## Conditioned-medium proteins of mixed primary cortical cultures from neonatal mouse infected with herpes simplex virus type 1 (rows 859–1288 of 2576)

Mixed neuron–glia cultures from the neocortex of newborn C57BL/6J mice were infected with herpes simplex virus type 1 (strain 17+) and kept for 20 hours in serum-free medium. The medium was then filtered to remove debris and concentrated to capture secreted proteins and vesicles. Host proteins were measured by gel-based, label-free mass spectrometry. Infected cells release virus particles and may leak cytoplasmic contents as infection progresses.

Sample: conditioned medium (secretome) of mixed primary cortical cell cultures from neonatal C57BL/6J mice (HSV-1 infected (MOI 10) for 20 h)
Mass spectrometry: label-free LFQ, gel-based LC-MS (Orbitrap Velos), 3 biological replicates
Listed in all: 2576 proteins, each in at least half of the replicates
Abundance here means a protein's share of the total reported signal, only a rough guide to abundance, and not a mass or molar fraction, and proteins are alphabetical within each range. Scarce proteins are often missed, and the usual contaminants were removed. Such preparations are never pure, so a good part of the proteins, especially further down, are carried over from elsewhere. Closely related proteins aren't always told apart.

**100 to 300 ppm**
Atox1 – Copper transport protein ATOX1
Cd9 – CD9 antigen
Cops7b – COP9 signalosome complex subunit 7b
Cops8 – COP9 signalosome complex subunit 8
Csnk2a1 – Casein kinase II subunit alpha
Dnajc9 – DnaJ homolog subfamily C member 9
Dnm2 – Dynamin-2
Hmga1 – High mobility group protein HMG-I/HMG-Y
Hmox1 – Heme oxygenase 1
Igf2r – Cation-independent mannose-6-phosphate receptor
Lzic – Protein LZIC
Macroh2a1 – Core histone macro-H2A.1
Mat2a – S-adenosylmethionine synthase isoform type-2
Mpi – Mannose-6-phosphate isomerase
Myg1 – MYG1 exonuclease
Naa25 – N-alpha-acetyltransferase 25, NatB auxiliary subunit
Nckap1 – Nck-associated protein 1
Ndufv2 – NADH dehydrogenase [ubiquinone] flavoprotein 2, mitochondrial
Nqo2 – Ribosyldihydronicotinamide dehydrogenase [quinone]
Pdcd5 – Programmed cell death protein 5
Pdcd6ip – Programmed cell death 6-interacting protein
Pdlim5 – PDZ and LIM domain protein 5
Pgm2 – Phosphopentomutase
Phyhipl – Phytanoyl-CoA hydroxylase-interacting protein-like
Pin4 – Peptidyl-prolyl cis-trans isomerase NIMA-interacting 4
Polr2h – DNA-directed RNA polymerases I, II, and III subunit RPABC3
Ppp1r14b – Protein phosphatase 1 regulatory subunit 14B
Pspc1 – Paraspeckle component 1
Rpl7a – Large ribosomal subunit protein eL8
Rps23 – Small ribosomal subunit protein uS12
Rps9 – Small ribosomal subunit protein uS4
Sgta – Small glutamine-rich tetratricopeptide repeat-containing protein alpha
Sord – Sorbitol dehydrogenase
Vta1 – Vacuolar protein sorting-associated protein VTA1 homolog
Wbp2 – WW domain-binding protein 2

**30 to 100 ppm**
Aars1 – Alanine--tRNA ligase, cytoplasmic
Abat – 4-aminobutyrate aminotransferase, mitochondrial
Abi1 – Abl interactor 1
Acaa2 – 3-ketoacyl-CoA thiolase, mitochondrial
Acaca – Acetyl-CoA carboxylase 1
Acot2 – Acyl-coenzyme A thioesterase 2, mitochondrial
Acox1 – Peroxisomal acyl-coenzyme A oxidase 1
Acp1 – Low molecular weight phosphotyrosine protein phosphatase
Actl6a – Actin-like protein 6A
Ada – Adenosine deaminase
Ado – 2-aminoethanethiol dioxygenase
Afdn – Afadin
Aga – N(4)-(beta-N-acetylglucosaminyl)-L-asparaginase
Agfg1 – Arf-GAP domain and FG repeat-containing protein 1
Ago1 – Protein argonaute-1
Aifm1 – Apoptosis-inducing factor 1, mitochondrial
Ak3 – GTP:AMP phosphotransferase AK3, mitochondrial
Akr1b10 – aldose reductase
Akr7a2 – Aflatoxin B1 aldehyde reductase member 2
Amdhd2 – N-acetylglucosamine-6-phosphate deacetylase
Ankfy1 – Rabankyrin-5
Anp32b – Acidic leucine-rich nuclear phosphoprotein 32 family member B
Anxa2 – Annexin A2
Ap1s1 – AP-1 complex subunit sigma-1A
Ap1s2 – AP-1 complex subunit sigma-2
Ap2s1 – AP-2 complex subunit sigma
Ap3d1 – AP-3 complex subunit delta-1
Apeh – Acylamino-acid-releasing enzyme
Apip – Methylthioribulose-1-phosphate dehydratase
Aplp2 – Amyloid beta precursor like protein 2
Appl1 – DCC-interacting protein 13-alpha
Aprt – Adenine phosphoribosyltransferase
Arpc1b – Actin-related protein 2/3 complex subunit 1B
Arpc5l – Actin-related protein 2/3 complex subunit 5-like protein
Arpin – Arpin
Arrb1 – Beta-arrestin-1
Asah1 – Acid ceramidase
Atp1a3 – Sodium/potassium-transporting ATPase subunit alpha-3
Atp5f1d – ATP synthase F(1) complex subunit delta, mitochondrial
Atp6v1h – V-type proton ATPase subunit H
Bicd2 – Protein bicaudal D homolog 2
Bin1 – Myc box-dependent-interacting protein 1
Blvra – Biliverdin reductase A
Bola2 – BolA-like protein 2
Bphl – Serine hydrolase BPHL
Btf3l4 – Transcription factor BTF3 homolog 4
Bzw1 – eIF5-mimic protein 2
Bzw2 – eIF5-mimic protein 1
C1qbp – Complement component 1 Q subcomponent-binding protein, mitochondrial
C1qc – Complement C1q subcomponent subunit C
C1qtnf5 – Complement C1q tumor necrosis factor-related protein 5
Cadm3 – Cell adhesion molecule 3
Cap2 – Adenylyl cyclase-associated protein 2
Capg – Macrophage-capping protein
Capn2 – Calpain-2 catalytic subunit
Capns1 – Calpain small subunit 1
Carhsp1 – Calcium-regulated heat stable protein 1
Cask – Peripheral plasma membrane protein CASK
Cbr3 – Carbonyl reductase [NADPH] 3
Ccar2 – Cell cycle and apoptosis regulator protein 2
Cdk1 – Cyclin-dependent kinase 1
Cep170 – Centrosomal protein of 170 kDa
Chi3l1 – Chitinase-3-like protein 1
Chmp5 – Charged multivesicular body protein 5
Chordc1 – Cysteine and histidine-rich domain-containing protein 1
Ckap5 – Cytoskeleton-associated protein 5
Clasp1 – CLIP-associating protein 1
Clasp2 – CLIP-associating protein 2
Clip2 – CAP-Gly domain-containing linker protein 2
Clns1a – Methylosome subunit pICln
Coro1a – Coronin-1A
Cox5b – Cytochrome c oxidase subunit 5B, mitochondrial
Cpped1 – Serine/threonine-protein phosphatase CPPED1
Cpsf6 – Cleavage and polyadenylation specificity factor subunit 6
Crocc – Rootletin
Cryzl1 – Quinone oxidoreductase-like protein 1
Cspg5 – Chondroitin sulfate proteoglycan 5
Ctbp1 – C-terminal-binding protein 1
Ctnnb1 – Catenin beta-1
Ctsa – Lysosomal protective protein
Ctso – Cathepsin O
Cul3 – Cullin-3
Cuta – Protein CutA
Cx3cl1 – Fractalkine
Cyfip2 – Cytoplasmic FMR1-interacting protein 2
Dbnl – Drebrin-like protein
Dcc – Netrin receptor DCC
Dctn3 – Dynactin subunit 3
Dctn4 – Dynactin subunit 4
Dcun1d1 – DCN1-like protein 1
Ddx17 – Probable ATP-dependent RNA helicase DDX17
Ddx46 – Probable ATP-dependent RNA helicase DDX46
Ddx5 – Probable ATP-dependent RNA helicase DDX5
Denr – Density-regulated protein
Dhrs1 – Dehydrogenase/reductase SDR family member 1
Dlg2 – Disks large homolog 2
Dnajb11 – DnaJ homolog subfamily B member 11
Dnm1l – Dynamin-1-like protein
Dst – Dystonin
Dusp3 – Dual specificity protein phosphatase 3
Dut – Deoxyuridine 5'-triphosphate nucleotidohydrolase
Dynll1 – Dynein light chain 1, cytoplasmic
Ech1 – Delta(3,5)-Delta(2,4)-dienoyl-CoA isomerase, mitochondrial
Echdc1 – Ethylmalonyl-CoA decarboxylase
Echs1 – Enoyl-CoA hydratase, mitochondrial
Eif1 – Eukaryotic translation initiation factor 1
Eif3e – Eukaryotic translation initiation factor 3 subunit E
Eloc – Elongin-C
Eny2 – Transcription and mRNA export factor ENY2
Epb41l2 – Band 4.1-like protein 2
Epb41l3 – Band 4.1-like protein 3
Eps15l1 – Epidermal growth factor receptor substrate 15-like 1
Erap1 – Endoplasmic reticulum aminopeptidase 1
Erc1 – ELKS/Rab6-interacting/CAST family member 1
Erp44 – Endoplasmic reticulum resident protein 44
Exosc2 – Exosome complex component RRP4
Fermt2 – Fermitin family homolog 2
Fhl1 – Four and a half LIM domains protein 1
Fn1 – Fibronectin
G6pdx – Glucose-6-phosphate 1-dehydrogenase X
Gaa – Lysosomal alpha-glucosidase
Gabarapl2 – Gamma-aminobutyric acid receptor-associated protein-like 2
Gatd1 – Glutamine amidotransferase-like class 1 domain-containing protein 1
Gatd3 – Glutamine amidotransferase-like class 1 domain-containing protein 3, mitochondrial
Gclc – Glutamate--cysteine ligase catalytic subunit
Gclm – Glutamate--cysteine ligase regulatory subunit
Get3 – ATPase GET3
Gfus – GDP-L-fucose synthase
Ggh – Gamma-glutamyl hydrolase
Glb1 – Beta-galactosidase
Gldc – Glycine dehydrogenase (decarboxylating), mitochondrial
Glrx – Glutaredoxin-1
Gltp – Glycolipid transfer protein
Gnao1 – Guanine nucleotide-binding protein G(o) subunit alpha
Gnaq – Guanine nucleotide-binding protein G(q) subunit alpha
Gnb2 – Guanine nucleotide-binding protein G(I)/G(S)/G(T) subunit beta-2
Gnpda2 – Glucosamine-6-phosphate deaminase 2
Gpam – Glycerol-3-phosphate acyltransferase 1, mitochondrial
Gpc1 – Glypican-1
Gpc2 – Glypican-2
Gpd1 – Glycerol-3-phosphate dehydrogenase [NAD(+)], cytoplasmic
Gphn – Gephyrin
Gpm6b – Neuronal membrane glycoprotein M6-b
Gprin1 – G protein-regulated inducer of neurite outgrowth 1
Gpx1 – Glutathione peroxidase 1
Gspt1/Gspt2 – Eukaryotic peptide chain release factor GTP-binding subunit ERF3A
Gstm7 – Glutathione S-transferase Mu 7
Guk1 – Guanylate kinase
Gusb – Beta-glucuronidase
H1-0 – Histone H1.0
H1-3 – Histone H1.3
H2-D1/H2-Q8/H2-Q7/… – H-2 class I histocompatibility antigen, D-B alpha chain
H2bu2/H2bc26 – H2B.U histone 2
Hcfc1 – Host cell factor 1
Hdac2 – Histone deacetylase 2
Hgs – Hepatocyte growth factor-regulated tyrosine kinase substrate
Hibch – 3-hydroxyisobutyryl-CoA hydrolase, mitochondrial
Hmbs – Porphobilinogen deaminase
Hnrnph3 – Heterogeneous nuclear ribonucleoprotein H3
Hnrnpul2 – Heterogeneous nuclear ribonucleoprotein U-like protein 2
Hsd17b4 – Peroxisomal multifunctional enzyme type 2
Hspa4l – Heat shock 70 kDa protein 4L
Hspa9 – Stress-70 protein, mitochondrial
Hspbp1 – Hsp70-binding protein 1
Hspg2 – Basement membrane-specific heparan sulfate proteoglycan core protein
Iars1 – Isoleucine--tRNA ligase, cytoplasmic
Igfbp3 – Insulin-like growth factor-binding protein 3
Igfbp7 – Insulin-like growth factor-binding protein 7
Impdh2 – Inosine-5'-monophosphate dehydrogenase 2
Inpp1 – Inositol polyphosphate 1-phosphatase
Irgq – Immunity-related GTPase family Q protein
Isg15 – Ubiquitin-like protein ISG15
Itih5 – Inter-alpha-trypsin inhibitor heavy chain H5
Jpt1 – Jupiter microtubule associated homolog 1
Jpt2 – Jupiter microtubule associated homolog 2
Kif5c – Kinesin heavy chain isoform 5C
Kpna3 – Importin subunit alpha-4
Kpna4 – Importin subunit alpha-3
Ktn1 – Kinectin
Lamb2 – Laminin subunit beta-2
Lamc1 – Laminin subunit gamma-1
Lamp2 – Lysosome-associated membrane glycoprotein 2
Lars1 – Leucine--tRNA ligase, cytoplasmic
Lcp1 – Plastin-2
Ldlr – Low-density lipoprotein receptor
Lgals3bp – Galectin-3-binding protein
Lhpp – Phospholysine phosphohistidine inorganic pyrophosphate phosphatase
Lman2 – Vesicular integral-membrane protein VIP36
Lrpap1 – Alpha-2-macroglobulin receptor-associated protein
Lsm2 – U6 snRNA-associated Sm-like protein LSm2
Lsm3 – U6 snRNA-associated Sm-like protein LSm3
Lsm4 – U6 snRNA-associated Sm-like protein LSm4
Lsm8 – U6 snRNA-associated Sm-like protein LSm8
Luc7l – Putative RNA-binding protein Luc7-like 1
Lypla1 – Acyl-protein thioesterase 1
Lypla2 – Acyl-protein thioesterase 2
Lztfl1 – Leucine zipper transcription factor-like protein 1
Man2b2 – Epididymis-specific alpha-mannosidase
Mapre3 – Microtubule-associated protein RP/EB family member 3
Mars1 – Methionine--tRNA ligase, cytoplasmic
Mdp1 – Magnesium-dependent phosphatase 1
Memo1 – Protein MEMO1
Mfge8 – Lactadherin
Mob1a/Mob1b – MOB kinase activator 1A
Mob4 – MOB-like protein phocein
Mtap – S-methyl-5'-thioadenosine phosphorylase
Mtif2 – Translation initiation factor IF-2, mitochondrial
Mtrex – Exosome RNA helicase MTR4
Mvd – Diphosphomevalonate decarboxylase
Nae1 – NEDD8-activating enzyme E1 regulatory subunit
Nagk – N-acetyl-D-glucosamine kinase
Nans – N-acetylneuraminate-9-phosphate synthase
Napb – Beta-soluble NSF attachment protein
Nbea – Neurobeachin
Ncald – Neurocalcin-delta
Ndrg3 – Protein NDRG3
Ndufa8 – NADH dehydrogenase [ubiquinone] 1 alpha subcomplex subunit 8
Ndufs6 – NADH dehydrogenase [ubiquinone] iron-sulfur protein 6, mitochondrial
Necap1 – Adaptin ear-binding coat-associated protein 1
Nedd4 – E3 ubiquitin-protein ligase NEDD4
Negr1 – Neuronal growth regulator 1
Nell2 – Protein kinase C-binding protein NELL2
Nes – Nestin
Nid2 – Nidogen-2
Nisch – Nischarin
Nit1 – Deaminated glutathione amidase
Nlgn1 – Neuroligin-1
Nop56 – Nucleolar protein 56
Nova2 – RNA-binding protein Nova-2
Nrxn2 – Neurexin-2
Ntm – Neurotrimin
Nudt2 – Bis(5'-nucleosyl)-tetraphosphatase [asymmetrical]
Oga – Protein O-GlcNAcase
Ostf1 – Osteoclast-stimulating factor 1
Paip1 – Polyadenylate-binding protein-interacting protein 1
Papss1 – Bifunctional 3'-phosphoadenosine 5'-phosphosulfate synthase 1
Pbdc1 – Protein PBDC1
Pbk – Lymphokine-activated killer T-cell-originated protein kinase
Pcbp3 – Poly(rC)-binding protein 3
Pcdh10 – OL-protocadherin isoform
Pcdh8 – Protocadherin-8
Pdcd6 – Programmed cell death protein 6
Pfdn1 – Prefoldin subunit 1
Pfdn2 – Prefoldin subunit 2
Pfdn5 – Prefoldin subunit 5
Pgm3 – Phosphoacetylglucosamine mutase
Pgrmc1 – Membrane-associated progesterone receptor component 1
Pin1 – Peptidyl-prolyl cis-trans isomerase NIMA-interacting 1
Pip4k2b – Phosphatidylinositol 5-phosphate 4-kinase type-2 beta
Plbd2 – Putative phospholipase B-like 2
Plcg1 – 1-phosphatidylinositol 4,5-bisphosphate phosphodiesterase gamma-1
Plod2 – Procollagen-lysine,2-oxoglutarate 5-dioxygenase 2
Plod3 – Multifunctional procollagen lysine hydroxylase and glycosyltransferase LH3
Plpbp – Pyridoxal phosphate homeostasis protein
Plrg1 – Pleiotropic regulator 1
Pls3 – Plastin-3
Plxdc2 – Plexin domain-containing protein 2
Plxnb1 – Plexin-B1
Plxnb2 – Plexin-B2
Polr2a – DNA-directed RNA polymerase II subunit RPB1
Polr2b – DNA-directed RNA polymerase II subunit RPB2
Polr2g – DNA-directed RNA polymerase II subunit RPB7
Ppil1 – Peptidyl-prolyl cis-trans isomerase-like 1
Ppm1a – Protein phosphatase 1A
Ppm1g – Protein phosphatase 1G
Ppp1cc – Serine/threonine-protein phosphatase PP1-gamma catalytic subunit
Ppp6c – Serine/threonine-protein phosphatase 6 catalytic subunit
Ppt1 – Palmitoyl-protein thioesterase 1
Prkar2a – cAMP-dependent protein kinase type II-alpha regulatory subunit
Prkar2b – cAMP-dependent protein kinase type II-beta regulatory subunit
Prmt5 – Protein arginine N-methyltransferase 5
Prnp – Major prion protein
Prpsap2 – Phosphoribosyl pyrophosphate synthase-associated protein 2
Psmb8 – Proteasome subunit beta type-8
Psmc1 – 26S proteasome regulatory subunit 4
Psmc3 – 26S proteasome regulatory subunit 6A
Psmc5 – 26S proteasome regulatory subunit 8
Psmd4 – 26S proteasome non-ATPase regulatory subunit 4
Ptpn23 – Tyrosine-protein phosphatase non-receptor type 23
Ptprd – Receptor-type tyrosine-protein phosphatase delta
Pts – 6-pyruvoyl tetrahydrobiopterin synthase
Q91V76 – Ester hydrolase C11orf54 homolog
Qars1 – Glutamine--tRNA ligase
Rab6a – Ras-related protein Rab-6A
Rala – Ras-related protein Ral-A
Ranbp3 – Ran-binding protein 3
Rap1gds1 – Rap1 GTPase-GDP dissociation stimulator 1
Rbbp9 – Serine hydrolase RBBP9
Rbfox2/Rbfox1 – RNA binding protein fox-1 homolog 2
Rcc2 – Protein RCC2
Rcn1 – Reticulocalbin-1
Reep5 – Receptor expression-enhancing protein
Rexo2 – Oligoribonuclease, mitochondrial
Rgma – Repulsive guidance molecule A
Rhoa – Transforming protein RhoA
Rnh1 – Ribonuclease inhibitor
RO60 – RNA-binding protein Ro60
Rpl10/Rpl10l – Large ribosomal subunit protein uL16
Rpl13a – Large ribosomal subunit protein uL13
Rpl15 – Large ribosomal subunit protein eL15
Rpl17 – Large ribosomal subunit protein uL22
Rpl18 – Large ribosomal subunit protein eL18
Rpl18a – Large ribosomal subunit protein eL20
Rpl21 – Large ribosomal subunit protein eL21
Rpl23 – Large ribosomal subunit protein uL14
Rpl24 – Large ribosomal subunit protein eL24
Rpl27a – Large ribosomal subunit protein uL15
Rpl29 – Large ribosomal subunit protein eL29
Rpl30 – Large ribosomal subunit protein eL30
Rpl35a – Large ribosomal subunit protein eL33
Rpl4 – Large ribosomal subunit protein uL4
Rplp1 – Large ribosomal subunit protein P1
Rprd1b – Regulation of nuclear pre-mRNA domain-containing protein 1B
Rps11 – Small ribosomal subunit protein uS17
Rps24 – Small ribosomal subunit protein eS24
Rps6 – Small ribosomal subunit protein eS6
Rrbp1 – Ribosome-binding protein 1
Rsf1 – Remodeling and spacing factor 1
Ruvbl2 – RuvB-like 2
S100a11 – Protein S100-A11
S100a6 – Protein S100-A6
Sars1 – Serine--tRNA ligase, cytoplasmic
Sart3 – Spliceosome associated factor 3, U4/U6 recycling protein
Sbds – Ribosome maturation protein SBDS
Scp2 – Sterol carrier protein 2
Scrn2 – Secernin-2
Sdcbp – Syntenin-1
Sec14l2 – SEC14-like protein 2
Sec22b – Vesicle-trafficking protein SEC22b
Sec23b – Protein transport protein Sec23B
Sec31a – Protein transport protein Sec31A
Sema7a – Semaphorin-7A
Sez6 – Seizure protein 6
Sez6l – Seizure 6-like protein
Sf3a3 – Splicing factor 3A subunit 3
Sf3b4 – Splicing factor 3B subunit 4
Sfxn1 – Sideroflexin-1
Sh3gl2 – Endophilin-A1
Sirpa – Tyrosine-protein phosphatase non-receptor type substrate 1
Slc1a2 – Excitatory amino acid transporter 2
Slc3a2 – Amino acid transporter heavy chain SLC3A2
Smap1 – Stromal membrane-associated protein 1
Smc2 – Structural maintenance of chromosomes protein 2
Sms – Spermine synthase
Snrpf – Small nuclear ribonucleoprotein F
Snrpg – Small nuclear ribonucleoprotein G
Snw1 – SNW domain-containing protein 1
Snx3 – Sorting nexin-3
Sorl1 – Sortilin-related receptor
Sort1 – Sortilin
Spin1 – Spindlin-1
Spr – Sepiapterin reductase
Sptbn2 – Spectrin beta chain
Srgap2 – SLIT-ROBO Rho GTPase-activating protein 2
Srsf7 – Serine/arginine-rich splicing factor 7
Stag2 – Cohesin subunit SA-2
Stam – Signal transducing adapter molecule 1
Stx1b – Syntaxin-1B
Supt16h – FACT complex subunit SPT16
Supt5h – Transcription elongation factor SPT5
Supt6h – Transcription elongation factor SPT6
Synj1 – Synaptojanin-1
Tars1 – Threonine--tRNA ligase 1, cytoplasmic
Tcf20 – Transcription factor 20
Thbs1 – Thrombospondin-1
Thrap3 – Thyroid hormone receptor-associated protein 3
Thy1 – Thy-1 membrane glycoprotein
Tia1 – Cytotoxic granule associated RNA binding protein TIA1
Timm8a1 – Mitochondrial import inner membrane translocase subunit Tim8 A
Tln2 – Talin-2
Tma7 – Translation machinery-associated protein 7
Tmem132b – Transmembrane protein 132B
Tnpo1 – Transportin-1
Top1 – DNA topoisomerase 1
Tp53bp1 – TP53-binding protein 1
Tpd52l2 – Tumor protein D54
Tsg101 – Tumor susceptibility gene 101 protein
Tspan7 – Tetraspanin-7
Ttll12 – Tubulin--tyrosine ligase-like protein 12
Tubb2a – Tubulin beta-2A chain
Twf2 – Twinfilin-2
Uap1l1 – UDP-N-acetylhexosamine pyrophosphorylase-like protein 1
Ube2r2 – Ubiquitin-conjugating enzyme E2 R2
Ubr4 – E3 ubiquitin-protein ligase UBR4
Ufd1 – Ubiquitin recognition factor in ER-associated degradation protein 1
Uso1 – General vesicular transport factor p115
Usp14 – Ubiquitin carboxyl-terminal hydrolase 14
Usp7 – Ubiquitin carboxyl-terminal hydrolase 7
Usp9x – Ubiquitin carboxyl-terminal hydrolase 9X
Vat1 – Synaptic vesicle membrane protein VAT-1 homolog
Vps28 – Vacuolar protein sorting-associated protein 28 homolog
Vwa5a – von Willebrand factor A domain-containing protein 5A
Wars1 – Tryptophan--tRNA ligase, cytoplasmic
Wdr5 – WD repeat-containing protein 5
Xrn2 – 5'-3' exoribonuclease 2